## TCDM_11062 (Chaperone DNAJ protein) in Trypanosoma cruzi

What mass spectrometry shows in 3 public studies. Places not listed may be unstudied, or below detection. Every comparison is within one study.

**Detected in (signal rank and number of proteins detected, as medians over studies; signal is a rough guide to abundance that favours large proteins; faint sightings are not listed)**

cultured cells (Trypanosoma cruzi with Rattus norvegicus) | rank 250 of 3100 (1 study)
cultured cells | rank 540 of 3200 (3 studies, 320 to 540)
cultured cells | rank 420 of 1900 (1 study)

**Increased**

metacyclic trypomastigotes vs epimastigotes — Trypanosoma cruzi Sylvio X10 metacyclic trypomastigotes purified from culture vs Trypanosoma cruzi Sylvio X10 epimastigotes from axenic culture — 1.6x (n=4)
amastigotes vs epimastigotes — Trypanosoma cruzi Sylvio X10 amastigotes purified from infected H9-C2 cardiomyocyte cultures vs Trypanosoma cruzi Sylvio X10 epimastigotes from axenic culture — 2x (n=4)